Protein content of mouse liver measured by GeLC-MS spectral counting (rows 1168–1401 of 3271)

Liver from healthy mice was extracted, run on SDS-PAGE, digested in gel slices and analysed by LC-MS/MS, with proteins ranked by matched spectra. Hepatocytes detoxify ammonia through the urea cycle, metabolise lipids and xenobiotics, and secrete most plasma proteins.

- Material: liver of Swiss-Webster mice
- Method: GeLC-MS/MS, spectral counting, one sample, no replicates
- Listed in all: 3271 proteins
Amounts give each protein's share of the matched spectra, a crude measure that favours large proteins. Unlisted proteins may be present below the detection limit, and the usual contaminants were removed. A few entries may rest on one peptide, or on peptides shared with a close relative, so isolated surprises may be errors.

1168. Eif3m (Eukaryotic translation initiation factor 3 subunit M)  0.021%
1169. Tuba1b (Tubulin alpha-1B chain)  0.021%
1170. Sri (Sorcin)  0.021%
1171. Agxt2 (Alanine--glyoxylate aminotransferase 2, mitochondrial)  0.021%
1172. Ppp1cc (Serine/threonine-protein phosphatase PP1-gamma catalytic subunit)  0.021%
1173. Psmd12 (26S proteasome non-ATPase regulatory subunit 12)  0.021%
1174. Usp14 (Ubiquitin carboxyl-terminal hydrolase 14)  0.021%
1175. Ttc37 (tetratricopeptide repeat domain 37)  0.021%
1176. Man2c1 (Alpha-mannosidase 2C1)  0.021%
1177. Itgav (Integrin alpha-V)  0.021%
1178. Ywhag (14-3-3 protein gamma)  0.021%
1179. Rab1b (Ras-related protein Rab-1B)  0.021%
1180. Pla2g12b (Group XIIB secretory phospholipase A2-like protein)  0.021%
1181. Cyp2j5 (Cytochrome P450 2J5)  0.021%
1182. Eftud2 (116 kDa U5 small nuclear ribonucleoprotein component)  0.021%
1183. Akr1b3 (Aldose reductase)  0.021%
1184. Mtch2 (Mitochondrial carrier homolog 2)  0.021%
1185. Gsr (Glutathione reductase, mitochondrial)  0.021%
1186. Cyp3a13 (Cytochrome P450 3A13)  0.021%
1187. Cisd1 (CDGSH iron-sulfur domain-containing protein 1)  0.021%
1188. Apex1 (DNA repair nuclease/redox regulator APEX1)  0.021%
1189. Ociad1 (OCIA domain-containing protein 1)  0.02%
1190. Marcks (Myristoylated alanine-rich C-kinase substrate)  0.02%
1191. Gm11518 (60S ribosomal protein L27)  0.02%
1192. Ube2k (Ubiquitin-conjugating enzyme E2 K)  0.02%
1193. Ncstn (Nicastrin)  0.02%
1194. Fkbp2 (Peptidyl-prolyl cis-trans isomerase FKBP2)  0.02%
1195. 2400001E08Rik (UPF0404 protein C11orf59 homolog)  0.02%
1196. Mapk1 (Mitogen-activated protein kinase 1)  0.02%
1197. Fahd2a (Oxaloacetate tautomerase Fahd2a, mitochondrial)  0.02%
1198. Cyfip1 (Cytoplasmic FMR1-interacting protein 1)  0.02%
1199. Pdcd6 (Programmed cell death protein 6)  0.02%
1200. Gdi1 (Rab GDP dissociation inhibitor alpha)  0.02%
1201. Hao2 (2-Hydroxyacid oxidase 2)  0.02%
1202. Gstt2 (Glutathione S-transferase theta-2)  0.02%
1203. Itih3 (Inter-alpha-trypsin inhibitor heavy chain H3)  0.02%
1204. Srp68 (Signal recognition particle subunit SRP68)  0.02%
1205. Ipo4 (Importin-4)  0.02%
1206. Ddi2 (Protein DDI1 homolog 2)  0.02%
1207. Glrx3 (Glutaredoxin-3)  0.02%
1208. Tuba4a (Tubulin alpha-4A chain)  0.02%
1209. Peci (Putative uncharacterized protein)  0.02%
1210. Irgm1 (Immunity-related GTPase family M protein 1)  0.02%
1211. Taok3 (Serine/threonine-protein kinase TAO3)  0.02%
1212. Exoc4 (Exocyst complex component 4)  0.02%
1213. Cpped1 (Serine/threonine-protein phosphatase CPPED1)  0.02%
1214. Hyi (Putative hydroxypyruvate isomerase)  0.02%
1215. Zmpste24 (CAAX prenyl protease 1 homolog)  0.02%
1216. Ndufa11 (NADH dehydrogenase [ubiquinone] 1 alpha subcomplex subunit 11)  0.02%
1217. Psmb9 (Proteasome subunit beta type-9)  0.02%
1218. Pcmt1 (Protein-L-isoaspartate(D-aspartate) O-methyltransferase)  0.02%
1219. Mlycd (Malonyl-CoA decarboxylase, mitochondrial)  0.02%
1220. Tpd52l2 (Tumor protein D54)  0.02%
1221. Ctsh (Pro-cathepsin H)  0.02%
1222. Xylb (Xylulose kinase)  0.02%
1223. Psmd7 (26S proteasome non-ATPase regulatory subunit 7)  0.02%
1224. Nsfl1c (NSFL1 cofactor p47)  0.02%
1225. Gm15435 (60S ribosomal protein L28)  0.02%
1226. Cyp2c38 (Cytochrome P450 2C38)  0.02%
1227. Hras1  0.02%
1228. Sec16b (Protein transport protein Sec16B)  0.02%
1229. Man1a (Mannosyl-oligosaccharide 1,2-alpha-mannosidase IA)  0.02%
1230. Atp2a3 (Sarcoplasmic/endoplasmic reticulum calcium ATPase 3)  0.02%
1231. Fggy (FGGY carbohydrate kinase domain-containing protein)  0.02%
1232. Iyd (Iodotyrosine deiodinase 1)  0.02%
1233. Eif2b5 (Translation initiation factor eIF2B subunit epsilon)  0.02%
1234. Rpl15 (Large ribosomal subunit protein eL15)  0.02%
1235. Stxbp1 (Syntaxin-binding protein 1)  0.02%
1236. Atp5l (Putative uncharacterized protein)  0.02%
1237. Nln (Neurolysin, mitochondrial)  0.02%
1238. Gnb1 (Guanine nucleotide-binding protein G(I)/G(S)/G(T) subunit beta-1)  0.02%
1239. Isoc1 (Isochorismatase domain-containing protein 1)  0.02%
1240. Atad3a (ATPase family AAA domain-containing protein 3A)  0.02%
1241. Efhd2 (EF-hand domain-containing protein D2)  0.02%
1242. Nsf (Vesicle-fusing ATPase)  0.02%
1243. Hsd17b7 (3-keto-steroid reductase/17-beta-hydroxysteroid dehydrogenase 7)  0.019%
1244. Carkd (Carbohydrate kinase domain-containing protein)  0.019%
1245. Ywhah (14-3-3 protein eta)  0.019%
1246. Mrpl22 (Large ribosomal subunit protein uL22m)  0.019%
1247. Timm44 (Mitochondrial import inner membrane translocase subunit TIM44)  0.019%
1248. Memo1 (Protein MEMO1)  0.019%
1249. Mib1 (E3 ubiquitin-protein ligase MIB1)  0.019%
1250. Gss (Glutathione synthetase)  0.019%
1251. Ebp (3-beta-hydroxysteroid-Delta(8),Delta(7)-isomerase)  0.019%
1252. Pctp (Phosphatidylcholine transfer protein)  0.019%
1253. Pdlim1 (PDZ and LIM domain protein 1)  0.019%
1254. Tbca (Tubulin-specific chaperone A)  0.019%
1255. Sigmar1 (Sigma non-opioid intracellular receptor 1)  0.019%
1256. Rdh11 (Retinol dehydrogenase 11)  0.019%
1257. Ywhab (14-3-3 protein beta/alpha)  0.019%
1258. Blvra (Biliverdin reductase A)  0.019%
1259. Mylk (Myosin light chain kinase, smooth muscle)  0.019%
1260. Clybl (Citramalyl-CoA lyase, mitochondrial)  0.019%
1261. Nudt19 (Acyl-coenzyme A diphosphatase NUDT19)  0.019%
1262. Ptprf (Receptor-type tyrosine-protein phosphatase F)  0.019%
1263. Acsm2 (Acyl-coenzyme A synthetase ACSM2, mitochondrial)  0.019%
1264. Mrpl13 (Large ribosomal subunit protein uL13m)  0.019%
1265. Eefsec (Selenocysteine-specific elongation factor)  0.019%
1266. Gm5409 (Try10-like trypsinogen)  0.019%
1267. Ppp2cb (Serine/threonine-protein phosphatase 2A catalytic subunit beta isoform)  0.019%
1268. Cops8 (COP9 signalosome complex subunit 8)  0.019%
1269. Ube1l (Ubiquitin-activating enzyme E1-like)  0.019%
1270. Ndufaf2 (NADH dehydrogenase [ubiquinone] 1 alpha subcomplex assembly factor 2)  0.019%
1271. Abcb7 (Iron-sulfur clusters transporter ABCB7, mitochondrial)  0.019%
1272. Pabpc2 (poly A binding protein, cytoplasmic 2)  0.019%
1273. Rab6 (Ras-related protein Rab-6A)  0.019%
1274. Lifr (Leukemia inhibitory factor receptor)  0.019%
1275. Snx3 (Sorting nexin-3)  0.019%
1276. Fis1 (Mitochondrial fission 1 protein)  0.019%
1277. Snx12 (Sorting nexin-12)  0.019%
1278. Trfr2 (Transferrin receptor protein 2)  0.019%
1279. A230046K03Rik (UPF0681 protein KIAA1033)  0.019%
1280. Entpd5 (Ectonucleoside triphosphate diphosphohydrolase 5)  0.019%
1281. Gm10321 (60S ribosomal protein L9)  0.019%
1282. Dusp3 (Dual specificity protein phosphatase 3)  0.019%
1283. Aldh3a2 (Aldehyde dehydrogenase family 3 member A2)  0.019%
1284. Eif3h (Eukaryotic translation initiation factor 3 subunit H)  0.019%
1285. Rpl18 (Large ribosomal subunit protein eL18)  0.019%
1286. Gm5805 (similar to 40S ribosomal protein S14 isoform 1)  0.019%
1287. Itga5 (Integrin alpha-5)  0.019%
1288. Acsl4 (Long-chain-fatty-acid--CoA ligase 4)  0.019%
1289. Cyp4f14 (Leukotriene-B4 omega-hydroxylase 3)  0.019%
1290. Txnrd1 (Thioredoxin reductase 1, cytoplasmic)  0.019%
1291. Fads2 (Acyl-CoA 6-desaturase)  0.019%
1292. Aox1 (Aldehyde oxidase 1)  0.019%
1293. 1810034K20Rik (Magnesium-dependent phosphatase 1)  0.019%
1294. Tnpo1 (Transportin-1)  0.019%
1295. Ido2 (Indoleamine 2,3-dioxygenase 2)  0.019%
1296. Srpr (Signal recognition particle receptor subunit alpha)  0.019%
1297. Gpt2 (Alanine aminotransferase 2)  0.019%
1298. Ermp1 (Endoplasmic reticulum metallopeptidase 1)  0.019%
1299. Ppic (Peptidyl-prolyl cis-trans isomerase C)  0.019%
1300. Tomm22 (Mitochondrial import receptor subunit TOM22 homolog)  0.018%
1301. Fkbp11 (Peptidyl-prolyl cis-trans isomerase FKBP11)  0.018%
1302. Acss3 (Acyl-CoA synthetase short-chain family member 3, mitochondrial)  0.018%
1303. Sub1 (Activated RNA polymerase II transcriptional coactivator p15)  0.018%
1304. Dcps (m7GpppX diphosphatase)  0.018%
1305. Ogt (UDP-N-acetylglucosamine--peptide N-acetylglucosaminyltransferase 110 kDa subunit)  0.018%
1306. Ptbp1 (Polypyrimidine tract-binding protein 1)  0.018%
1307. Hc (Complement C5)  0.018%
1308. Cops3 (COP9 signalosome complex subunit 3)  0.018%
1309. 2010309E21Rik (Protein FAM136A)  0.018%
1310. Skiv2l (superkiller viralicidic activity 2-like)  0.018%
1311. Ncrna00117 (UPF0566 protein)  0.018%
1312. Hnrnpf (Heterogeneous nuclear ribonucleoprotein F)  0.018%
1313. E430025E21Rik (Strumpellin)  0.018%
1314. Arpc1b (Actin-related protein 2/3 complex subunit 1B)  0.018%
1315. Cdk5rap3 (CDK5 regulatory subunit-associated protein 3)  0.018%
1316. Pex5 (Peroxisomal targeting signal 1 receptor)  0.018%
1317. Tmed4 (Transmembrane emp24 domain-containing protein 4)  0.018%
1318. Eif2a (Eukaryotic translation initiation factor 2A)  0.018%
1319. Naprt1 (Nicotinate phosphoribosyltransferase)  0.018%
1320. Amy2a5 (Pancreatic alpha-amylase 2a5)  0.018%
1321. AU022252 (Uncharacterized protein C1orf50 homolog)  0.018%
1322. Mocos (Molybdenum cofactor sulfurase)  0.018%
1323. Atg7 (Ubiquitin-like modifier-activating enzyme ATG7)  0.018%
1324. Hspg2 (Basement membrane-specific heparan sulfate proteoglycan core protein)  0.018%
1325. Ptma (Prothymosin alpha)  0.018%
1326. Xpo5 (Exportin-5)  0.018%
1327. Dst (Dystonin)  0.018%
1328. Scrn2 (Secernin-2)  0.018%
1329. Ilvbl (2-hydroxyacyl-CoA lyase 2)  0.018%
1330. Myh14 (Myosin-14)  0.018%
1331. Ctsc (Dipeptidyl peptidase 1)  0.018%
1332. Capn1 (Calpain-1 catalytic subunit)  0.018%
1333. Nat13 (N-acetyltransferase NAT13)  0.018%
1334. Ubr5 (E3 ubiquitin-protein ligase UBR5)  0.018%
1335. Phyhd1 (Phytanoyl-CoA dioxygenase domain-containing protein 1)  0.018%
1336. Pcna (Proliferating cell nuclear antigen)  0.018%
1337. Tbc1d8b (TBC1 domain family member 8B)  0.018%
1338. Tubb5 (Tubulin beta-5 chain)  0.018%
1339. Clic1 (Chloride intracellular channel protein 1)  0.018%
1340. Arpc3 (Actin-related protein 2/3 complex subunit 3)  0.018%
1341. Arhgdib (Rho GDP-dissociation inhibitor 2)  0.018%
1342. Car5a (Carbonic anhydrase 5A, mitochondrial)  0.018%
1343. Ugt2a3 (UDP-glucuronosyltransferase 2A3)  0.018%
1344. 2210010C04Rik (trypsinogen 7)  0.018%
1345. Slc4a4 (Electrogenic sodium bicarbonate cotransporter 1)  0.018%
1346. Myo6 (Unconventional myosin-VI)  0.018%
1347. Acp5 (Tartrate-resistant acid phosphatase type 5)  0.018%
1348. Slc9a3r1 (Na(+)/H(+) exchange regulatory cofactor NHE-RF1)  0.018%
1349. Atp6v1b2 (V-type proton ATPase subunit B, brain isoform)  0.018%
1350. Ssr1 (Translocon-associated protein subunit alpha)  0.018%
1351. Dnaja1 (DnaJ homolog subfamily A member 1)  0.018%
1352. Rhog (Rho-related GTP-binding protein RhoG)  0.018%
1353. Fabp4 (Fatty acid-binding protein, adipocyte)  0.018%
1354. Eftud1 (Elongation factor Tu GTP-binding domain-containing protein 1)  0.018%
1355. Kif21a (Kinesin-like protein KIF21A)  0.018%
1356. H2afx (Histone H2A.x)  0.018%
1357. Tfrc (Transferrin receptor protein 1)  0.018%
1358. Serpina3g (Serine protease inhibitor A3G)  0.018%
1359. Preb (Guanine nucleotide-exchange factor SEC12)  0.018%
1360. Acot1 (Acyl-coenzyme A thioesterase 1)  0.018%
1361. Sf3b3 (Splicing factor 3B subunit 3)  0.016%
1362. Kif5a (Kinesin heavy chain isoform 5A)  0.016%
1363. Hmgb2 (High mobility group protein B2)  0.016%
1364. Dpp9 (Dipeptidyl peptidase 9)  0.016%
1365. Ttll12 (Tubulin--tyrosine ligase-like protein 12)  0.016%
1366. Slco1a6 (Solute carrier organic anion transporter family member 1A6)  0.016%
1367. Fam114a1 (Protein Noxp20)  0.016%
1368. Arf4 (ADP-ribosylation factor 4)  0.016%
1369. Eif3k (Eukaryotic translation initiation factor 3 subunit K)  0.016%
1370. Mlec (Malectin)  0.016%
1371. Copz1 (Coatomer subunit zeta-1)  0.016%
1372. Thop1 (Thimet oligopeptidase)  0.016%
1373. Pmvk (Phosphomevalonate kinase)  0.016%
1374. 1810074P20Rik (UPF0555 protein KIAA0776)  0.016%
1375. Ptpn11 (Tyrosine-protein phosphatase non-receptor type 11)  0.016%
1376. Ndufs4 (NADH dehydrogenase [ubiquinone] iron-sulfur protein 4, mitochondrial)  0.016%
1377. Cd81 (CD81 antigen)  0.016%
1378. Gnb2 (Guanine nucleotide-binding protein G(I)/G(S)/G(T) subunit beta-2)  0.016%
1379. Nudt2 (Bis(5'-nucleosyl)-tetraphosphatase [asymmetrical])  0.016%
1380. Ifih1 (Interferon-induced helicase C domain-containing protein 1)  0.016%
1381. Mtx2 (Metaxin-2)  0.016%
1382. Hint2 (Adenosine 5'-monophosphoramidase HINT2)  0.016%
1383. Glyctk (Glycerate kinase)  0.016%
1384. Tram1 (Translocating chain-associated membrane protein 1)  0.016%
1385. Eps8l2 (Epidermal growth factor receptor kinase substrate 8-like protein 2)  0.016%
1386. Mfn1 (Mitofusin-1)  0.016%
1387. Mthfd1l (Monofunctional C1-tetrahydrofolate synthase, mitochondrial)  0.016%
1388. Psma7 (Proteasome subunit alpha type-7)  0.016%
1389. Vps26a (Vacuolar protein sorting-associated protein 26A)  0.016%
1390. Cdh1 (Cadherin-1)  0.016%
1391. Mcm3 (DNA replication licensing factor MCM3)  0.016%
1392. Ppp2r1b (Serine/threonine-protein phosphatase 2A 65 kDa regulatory subunit A beta isoform)  0.016%
1393. Asgr2 (Asialoglycoprotein receptor 2)  0.016%
1394. Mcts1 (Malignant T-cell-amplified sequence 1)  0.016%
1395. Cox6a1 (Cytochrome c oxidase subunit 6A1, mitochondrial)  0.016%
1396. Ap1s1 (AP-1 complex subunit sigma-1A)  0.016%
1397. LOC100045958 (Transcriptional activator protein Pur-alpha)  0.016%
1398. Nt5c (5'(3')-deoxyribonucleotidase, cytosolic type)  0.016%
1399. Wdfy3 (WD repeat and FYVE domain-containing protein 3)  0.016%
1400. Cml2 (Probable N-acetyltransferase CML2)  0.016%
1401. Gm8129 (similar to ribosomal protein L38)  0.016%